At1g04780 Ankyrin repeat family protein in Arabidopsis thaliana

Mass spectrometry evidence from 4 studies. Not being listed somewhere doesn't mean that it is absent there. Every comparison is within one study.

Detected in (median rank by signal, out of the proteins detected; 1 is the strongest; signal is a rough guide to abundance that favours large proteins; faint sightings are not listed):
* root; rank 3800 of 7100 (2 studies, 3600 to 4000)
* whole plant; rank 4700 of 10000 (1 study)

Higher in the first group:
* lincomycin vs untreated, in Col-0 [6-day-old Arabidopsis thaliana Col-0 seedlings]: 2.5x (n=3)